# Arabidopsis thaliana At5g59530 (1-aminocyclopropane-1-carboxylate oxidase homolog 11) [Q9LTH8]

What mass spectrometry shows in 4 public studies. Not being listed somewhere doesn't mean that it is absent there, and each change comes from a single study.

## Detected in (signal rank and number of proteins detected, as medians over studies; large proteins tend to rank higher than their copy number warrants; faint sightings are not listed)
  root | #4400 of 7600 (3 studies, 2700 to 4500)

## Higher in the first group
  Arabidopsis thaliana plants | nitrogen starvation vs control with nitrogen, in atg5 knockout | 36x (n=4)
  Arabidopsis thaliana plants | nitrogen starvation vs control with nitrogen, in atg7 knockout | 11x (n=4)
  Arabidopsis thaliana plants | nitrogen starvation vs control with nitrogen, in atg8 nine-gene mutant | 6.9x (n=4)